## Sus scrofa KIF3A – Kinesin-like protein

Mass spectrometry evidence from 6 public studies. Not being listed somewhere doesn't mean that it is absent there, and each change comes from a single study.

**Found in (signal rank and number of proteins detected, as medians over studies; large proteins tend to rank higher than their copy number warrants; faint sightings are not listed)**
- pituitary gland: rank 1500 of 6400 (1 study)
- cerebral cortex: rank 1500 of 4600 (1 study)
- longissimus dorsi muscle: rank 1600 of 5100 (1 study)
- endometrium: rank 1600 of 5100 (1 study)
- pancreatic ductal organoids: rank 3000 of 8300 (1 study)
- caudate nucleus: rank 2600 of 5100 (1 study)
- anterior pituitary cells: rank 3700 of 6400 (1 study)

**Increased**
- 6 months vs 0 months old, large-body Lijiang pigs — longissimus dorsi muscle of large-body Lijiang pigs — 2.3× (n=3)